# LL-2,6-Diaminoheptanedioic acid

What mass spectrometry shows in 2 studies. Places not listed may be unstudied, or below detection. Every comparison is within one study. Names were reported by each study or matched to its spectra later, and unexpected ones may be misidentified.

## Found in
* protonema (Ceratodon purpureus); 1 study
* flag leaf (Triticum aestivum); 1 study

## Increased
* high temperature vs control temperature, 7 days, in flag leaves of bread wheat cultivar Sonalika: 2.5x (n=6)
* high temperature vs control temperature, 10 days, in flag leaves of stay-green bread wheat genotype: 1.6x (n=6)